== tRNA N6-adenosine threonylcarbamoyltransferase, mitochondrial (QRI7), Saccharomyces cerevisiae ==

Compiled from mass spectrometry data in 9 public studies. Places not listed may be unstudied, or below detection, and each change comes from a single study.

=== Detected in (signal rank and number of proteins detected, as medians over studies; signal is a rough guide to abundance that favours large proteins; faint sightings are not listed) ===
• cultured cells — #2500 of 4400 (5 studies, 1200 to 3200)

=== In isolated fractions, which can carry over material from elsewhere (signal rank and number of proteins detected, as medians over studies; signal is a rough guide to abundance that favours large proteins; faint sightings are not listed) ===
• cultured cells, mitochondria — #570 of 2800 (1 study)

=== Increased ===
• tunicamycin (4 h) vs untreated, in wild-type Saccharomyces cerevisiae cells grown in SCD medium: 2× (n=4)
• tunicamycin (4 h) vs untreated, in rpn4 deletion cells, in wild-type Saccharomyces cerevisiae cells grown in SCD medium: 1.5× (n=4)
• desiccated and rehydrated soluble fraction vs total lysate, in clarified lysate of Saccharomyces cerevisiae BY4742 cells from log-phase culture: 2× (n=3)
• oleate vs glucose as carbon source, in whole cells of Saccharomyces cerevisiae strain BY4741: 1.8× (n=4)

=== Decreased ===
• 2 h recovery vs YPE growth, wild type, in Saccharomyces cerevisiae cells: 1.7× (n=3)